# Cell wall-associated apoplastic proteins of non-acclimated Arabidopsis thaliana accession N14 rosettes [1-196 of 785]

Rosettes of N14, an Arabidopsis accession that is more freezing tolerant than Col-0, were grown at 20 °C. They were vacuum-infiltrated first with isotonic sorbitol and then with sorbitol containing 200 mM CaCl2, and the fluid was recovered by gentle centrifugation. The calcium step releases proteins held ionically in the cell wall.

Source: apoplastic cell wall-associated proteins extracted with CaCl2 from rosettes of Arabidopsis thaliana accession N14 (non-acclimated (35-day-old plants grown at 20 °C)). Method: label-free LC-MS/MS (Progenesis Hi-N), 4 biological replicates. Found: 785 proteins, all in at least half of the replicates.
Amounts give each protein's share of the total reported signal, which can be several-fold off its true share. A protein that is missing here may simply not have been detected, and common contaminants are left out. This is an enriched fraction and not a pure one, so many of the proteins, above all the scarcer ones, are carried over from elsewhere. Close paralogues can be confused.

gene name,protein,abundance (%),usual location
LTP1,Non-specific lipid-transfer protein 1,19,secreted and cell wall
At1g29670,GDSL esterase/lipase At1g29670,4.2,secreted
LTP5,Non-specific lipid-transfer protein 5,3.5,
GLP1,Germin-like protein subfamily 3 member 1,3.4,secreted and extracellular space
AED3,Aspartyl protease AED3,3.2,secreted and extracellular space
GER3,Germin-like protein subfamily 3 member 3,2.9,secreted and extracellular space
LLP,Lectin-like protein,2.5,secreted and extracellular space
At3g54400,Eukaryotic aspartyl protease family protein,2.5,
LEC,Lectin-like protein LEC,1.3,secreted and extracellular space
CYS4,Cysteine proteinase inhibitor 4,1.3,secreted
PME3,Pectinesterase/pectinesterase inhibitor 3,1.2,secreted and extracellular space
At2g10940,Bifunctional inhibitor/lipid-transfer protein/seed storage 2S albumin superfamily protein,1.2,
PAE7,Pectin acetylesterase 7,1.1,secreted and cell wall
At5g07030,Eukaryotic aspartyl protease family protein,1.1,
At1g33590,Leucine-rich repeat (LRR) family protein,1,
PER59,Peroxidase 59,1,secreted
LTP3,Non-specific lipid-transfer protein 3,0.97,
At1g78830,EP1-like glycoprotein 2,0.9,secreted and cell wall
At1g78820,EP1-like glycoprotein 1,0.88,secreted and cell wall
At1g29660,GDSL esterase/lipase At1g29660,0.81,secreted and extracellular space
At1g41830,SKU5-similar 6,0.74,
At3g20820,Leucine-rich repeat (LRR) family protein,0.68,
At1g49750,Leucine-rich repeat (LRR) family protein,0.68,
At1g33600,Leucine-rich repeat (LRR) family protein,0.66,
ATTI3,Defensin-like protein 194,0.63,secreted
AT1G03220.1,Eukaryotic aspartyl protease family protein,0.63,
At2g32850,Protein kinase superfamily protein,0.63,
SBT1.8,Subtilisin-like protease SBT1.8,0.56,secreted
SBT1.7,Subtilisin-like protease SBT1.7,0.54,secreted and cell wall
BGLU44,Beta-glucosidase 44,0.52,secreted
At1g76160,SKU5 similar 5,0.52,
EXLA1,Expansin-like A1,0.52,membrane
At2g14610,Pathogenesis-related protein 1,0.52,secreted and extracellular space
At1g78850,EP1-like glycoprotein 3,0.5,secreted and cell wall
CRRSP38,Cysteine-rich repeat secretory protein 38,0.5,secreted
At4g25900,Galactose mutarotase-like superfamily protein,0.49,
At5g11420,BIIDXI-like protein At5g11420,0.47,secreted and cell wall
XYL1,Alpha-xylosidase 1,0.47,secreted and cell wall
EGC2,EG45-like domain containing protein 2,0.46,secreted
CuAOalpha2,"Amine oxidase [copper-containing] alpha 2, peroxisomal",0.44,peroxisome
ESP,N-(sulfonatooxy)alkenimidothioic acid sulfate-lyase (epithionitrile-forming),0.43,cytoplasm and nucleus
At4g01700,Chitinase family protein,0.42,
APG,GDSL esterase/lipase APG,0.42,secreted
DGR2,"Protein DUF642 L-GALACTONO-1,4-LACTONE-RESPONSIVE GENE 2",0.41,secreted and cell wall
At5g05960,Bifunctional inhibitor/lipid-transfer protein/seed storage 2S albumin superfamily protein,0.4,
SCPL35,Serine carboxypeptidase-like 35,0.37,secreted
PGIP2,Polygalacturonase inhibitor 2,0.35,secreted and cell wall
At5g20950,Glycosyl hydrolase family protein,0.34,
At3g23450,unknown protein,0.33,
PER71,Peroxidase 71,0.33,secreted
SBT1.3,Subtilisin-like protease SBT1.3,0.33,secreted
GASA1,Gibberellin-regulated protein 1,0.31,secreted
At3g16530,Lectin-like protein At3g16530,0.31,secreted and extracellular space
ATTI6,Defensin-like protein 197,0.31,secreted
PAE11,Pectin acetylesterase 11,0.31,secreted and cell wall
At2g26380,Leucine-rich repeat (LRR) family protein,0.31,
At1g21670,"LOCATED IN: cell wall, plant-type cell wall",0.3,
KTI5,Kunitz trypsin inhibitor 5,0.3,endoplasmic reticulum
At3g18280,Bifunctional inhibitor/lipid-transfer protein/seed storage 2S albumin superfamily protein,0.3,
At1g75040,Pathogenesis-related protein 5,0.3,secreted and extracellular space
FLR1,Leucine-rich repeat protein FLOR 1,0.3,cytoplasm and nucleus
XTH4,Xyloglucan endotransglucosylase/hydrolase protein 4,0.29,secreted and cell wall
PSBP1,"Oxygen-evolving enhancer protein 2-1, chloroplastic",0.29,plastid and chloroplast
GASA4,Gibberellin-regulated protein 4,0.29,secreted
AGAL1,Alpha-galactosidase 1,0.29,secreted and cell wall
BXL4,Beta-D-xylosidase 4,0.26,secreted
SHM1,"Serine hydroxymethyltransferase 1, mitochondrial",0.26,mitochondrion and cytoplasm
At4g20830,Berberine bridge enzyme-like 19,0.26,secreted and cell wall
AT1G03230.1,Eukaryotic aspartyl protease family protein,0.25,
LTP2,Non-specific lipid-transfer protein 2,0.25,
BGAL10,Beta-galactosidase 10,0.24,secreted and extracellular space
EMB3003,"Dihydrolipoyllysine-residue acetyltransferase component 5 of pyruvate dehydrogenase complex, chloroplastic",0.24,plastid and chloroplast
CRRSP55,Cysteine-rich repeat secretory protein 55,0.24,secreted
BG2,"Glucan endo-1,3-beta-glucosidase, acidic isoform",0.24,endoplasmic reticulum and secreted
BXL7,Probable beta-D-xylosidase 7,0.23,secreted and extracellular space
LTP6,Non-specific lipid-transfer protein 6,0.23,
GDH1,"Glycine cleavage system H protein 1, mitochondrial",0.22,mitochondrion
FLA1,Fasciclin-like arabinogalactan protein 1,0.2,secreted and extracellular space
At1g03680,"Thioredoxin M1, chloroplastic",0.2,plastid and chloroplast
CDSP32,"Thioredoxin-like protein CDSP32, chloroplastic",0.19,plastid and chloroplast
AGP31,Non-classical arabinogalactan protein 31,0.19,secreted and cell wall
At1g48750,Bifunctional inhibitor/lipid-transfer protein/seed storage 2S albumin superfamily protein,0.19,
PCS1,Glutathione gamma-glutamylcysteinyltransferase 1,0.18,
NANA,"Aspartic proteinase NANA, chloroplast",0.18,plastid and chloroplast
PER12,Peroxidase 12,0.18,secreted and vacuole
HEXO3,Beta-hexosaminidase 3,0.17,cell membrane
AT4G22010.1,SKU5 similar 4,0.17,
MS1,5-methyltetrahydropteroyltriglutamate--homocysteine methyltransferase 1,0.17,cytoplasm and cytosol
At4g24350,Phosphorylase superfamily protein,0.17,
ENODL19,Early nodulin-like protein 19,0.16,
At1g53070,Lectin-like protein At1g53070,0.16,secreted and extracellular space
ASP5,"Aspartate aminotransferase, chloroplastic",0.16,plastid and chloroplast
LTP7,Non-specific lipid-transfer protein 7,0.16,
C/VIF1,Cell wall / vacuolar inhibitor of fructosidase 1,0.16,vacuole
AT5G62350.1,Plant invertase/pectin methylesterase inhibitor superfamily protein,0.16,
GASA14,Gibberellin-regulated protein 14,0.15,secreted
BXL5,Probable beta-D-xylosidase 5,0.15,secreted and extracellular space
At5g12940,Leucine-rich repeat (LRR) family protein,0.15,
CSP41B,"Chloroplast stem-loop binding protein of 41 kDa b, chloroplastic",0.14,plastid and chloroplast
LFNR2,"Ferredoxin--NADP reductase, leaf isozyme 2, chloroplastic",0.14,plastid and chloroplast
BGAL1,Beta-galactosidase 1,0.14,secreted and extracellular space
At5g07830,Heparanase-like protein 1,0.14,lysosome and secreted
PAE12,Pectin acetylesterase 12,0.14,secreted and cell wall
LPR2,Multicopper oxidase LPR2,0.14,endoplasmic reticulum
AT3G61820.1,Eukaryotic aspartyl protease family protein,0.14,
GGT1,Glutathione hydrolase 1,0.14,secreted and extracellular space
At5g44400,Berberine bridge enzyme-like 26,0.13,secreted and cell wall
PER31,Peroxidase 31,0.13,secreted
CuAOalpha3,"Amine oxidase [copper-containing] alpha 3, peroxisomal",0.13,peroxisome
SCPL42,Serine carboxypeptidase-like 42,0.13,secreted
At3g08030,"Protein of unknown function, DUF642",0.13,
BGAL8,Beta-galactosidase 8,0.12,secreted and extracellular space
At3g55800,"Sedoheptulose-1,7-bisphosphatase, chloroplastic",0.12,plastid and chloroplast
PGIP1,Polygalacturonase inhibitor 1,0.12,secreted and cell wall
At1g49740,PLC-like phosphodiesterases superfamily protein,0.12,
At5g38940,Germin-like protein subfamily 1 member 11,0.12,secreted and extracellular space
At2g34930,disease resistance family protein / LRR family protein,0.12,
THF1,"Protein THYLAKOID FORMATION 1, chloroplastic",0.11,plastid and chloroplast
PER34,Peroxidase 34,0.11,secreted and vacuole
At3g53980,Bifunctional inhibitor/lipid-transfer protein/seed storage 2S albumin superfamily protein,0.11,
EXPA11,Expansin-A11,0.11,secreted and cell wall
At5g66590,"CAP (Cysteine-rich secretory proteins, Antigen 5, and Pathogenesis-related 1 protein) superfamily protein",0.11,
CEP12,Precursor of CEP12,0.099,secreted and extracellular space
PSBQ1,"Oxygen-evolving enhancer protein 3-1, chloroplastic",0.098,plastid and chloroplast
LPD1,"Dihydrolipoyl dehydrogenase 1, mitochondrial",0.096,mitochondrion
PRXQ,"Peroxiredoxin Q, chloroplastic",0.095,plastid and chloroplast
At1g02360,Chitinase family protein,0.095,
CTIMC,"Triosephosphate isomerase, cytosolic",0.093,cytoplasm and mitochondrion
At3g55430,O-Glycosyl hydrolases family 17 protein,0.093,
ADG2,"Glucose-1-phosphate adenylyltransferase large subunit 1, chloroplastic",0.092,plastid and chloroplast
FBA2,"Fructose-bisphosphate aldolase 2, chloroplastic",0.092,plastid and chloroplast
At1g33811,GDSL esterase/lipase At1g33811,0.09,secreted
LRX3,Leucine-rich repeat extensin-like protein 3,0.089,secreted and cell wall
ASPG1,Protein ASPARTIC PROTEASE IN GUARD CELL 1,0.088,endoplasmic reticulum
RPL12A,Large ribosomal subunit protein bL12cz,0.087,plastid and chloroplast
XYL2,Putative alpha-xylosidase 2,0.084,secreted and cell wall
ENODL2,Early nodulin-like protein 2,0.084,cell membrane
FUC95A,Alpha-L-fucosidase 2,0.084,secreted and extracellular space
CSP41A,"Chloroplast stem-loop binding protein of 41 kDa a, chloroplastic",0.083,plastid and chloroplast
AT1G29050.1,TRICHOME BIREFRINGENCE-LIKE 38,0.081,
BG3,"Probable glucan endo-1,3-beta-glucosidase BG3",0.081,endoplasmic reticulum and secreted
At1g79720,Eukaryotic aspartyl protease family protein,0.081,
GLP4,Germin-like protein subfamily 2 member 1,0.08,secreted and extracellular space
FXG1,Alpha-L-fucosidase 3,0.079,secreted and extracellular space
AGT1,Serine--glyoxylate aminotransferase,0.077,peroxisome
BGAL6,Beta-galactosidase 6,0.076,secreted and extracellular space
AT3G44100.1,MD-2-related lipid recognition domain-containing protein,0.075,
PPL1,"PsbP-like protein 1, chloroplastic",0.075,plastid and chloroplast
BXL6,Probable beta-D-xylosidase 6,0.073,secreted and extracellular space
GLU1,"Ferredoxin-dependent glutamate synthase 1, chloroplastic/mitochondrial",0.073,plastid and chloroplast
At4g00165,Putative lipid-binding protein At4g00165,0.073,secreted
EXL4,Protein EXORDIUM-like 4,0.072,secreted and extracellular space
TGG1,Myrosinase 1,0.071,vacuole
FKBP13,"Peptidyl-prolyl cis-trans isomerase FKBP13, chloroplastic",0.069,plastid and chloroplast
GDH3,"Glycine cleavage system H protein 3, mitochondrial",0.068,mitochondrion
DIR6,Dirigent protein 6,0.068,secreted and extracellular space
At3g07010,Probable pectate lyase 8,0.068,
EXO,Protein EXORDIUM,0.067,secreted and extracellular space
SBT1.6,Subtilisin-like protease SBT1.6,0.066,
PER49,Peroxidase 49,0.065,secreted
CEL1,Endoglucanase 8,0.064,secreted
RPL11,Large ribosomal subunit protein uL11c,0.064,plastid and chloroplast
XTH7,Probable xyloglucan endotransglucosylase/hydrolase protein 7,0.064,secreted and cell wall
At3g02730,"Thioredoxin F1, chloroplastic",0.064,plastid and chloroplast
At3g07320,O-Glycosyl hydrolases family 17 protein,0.063,
At2g43590,Endochitinase At2g43590,0.062,
BGAL2,Beta-galactosidase 2,0.062,secreted and extracellular space
PAE3,Pectin acetylesterase 3,0.061,secreted and cell wall
SCPL46,Serine carboxypeptidase-like 46,0.06,secreted
At5g34940,Heparanase-like protein 3,0.059,lysosome and secreted
At2g34810,Berberine bridge enzyme-like 16,0.059,secreted and cell wall
At1g09310,"Protein of unknown function, DUF538",0.058,
TRX3,Thioredoxin H3,0.058,cytoplasm
At2g28790,Pathogenesis-related thaumatin superfamily protein,0.058,
FLA2,Fasciclin-like arabinogalactan protein 2,0.057,cell membrane
CSD1,Superoxide dismutase [Cu-Zn] 1,0.056,cytoplasm and cytosol
At4g01130,GDSL esterase/lipase At4g01130,0.056,secreted
At1g04680,Probable pectate lyase 1,0.056,
At5g19100,Eukaryotic aspartyl protease family protein,0.055,
At3g15360,"Thioredoxin M4, chloroplastic",0.055,plastid and chloroplast
TRXM2,"Thioredoxin M2, chloroplastic",0.055,plastid and chloroplast
At2g38870,"Serine protease inhibitor, potato inhibitor I-type family protein",0.054,
At4g24340,Phosphorylase superfamily protein,0.054,
AT4G23820.1,Pectin lyase-like superfamily protein,0.053,
BXL1,Beta-D-xylosidase 1,0.053,secreted and extracellular space
SCPL24,Serine carboxypeptidase 24,0.053,secreted and extracellular space
COBL5,COBRA-like protein 5,0.052,
GLP10,Germin-like protein subfamily 2 member 4,0.051,secreted and extracellular space
FLA7,Fasciclin-like arabinogalactan protein 7,0.051,cell membrane
APF2,Aspartyl protease family protein 2,0.049,
ChiC,Class V chitinase,0.049,
PDF1.3,Defensin-like protein 14,0.049,secreted
GAPB,"Glyceraldehyde-3-phosphate dehydrogenase GAPB, chloroplastic",0.048,plastid and chloroplast
At4g23670,Polyketide cyclase/dehydrase and lipid transport superfamily protein,0.047,
HPR,"Glycerate dehydrogenase HPR, peroxisomal",0.047,peroxisome
PGK1,"Phosphoglycerate kinase 1, chloroplastic",0.046,plastid and chloroplast

LTP1 stands out as the most abundant protein. GDSL esterases, germin-like proteins, aspartyl proteases, leucine-rich repeat proteins and subtilases are also prominent, all typical secreted wall proteins of leaves. The Rubisco large subunit ranks second, so chloroplast material is carried into the extract. Values are shares of the total protein signal, not amounts.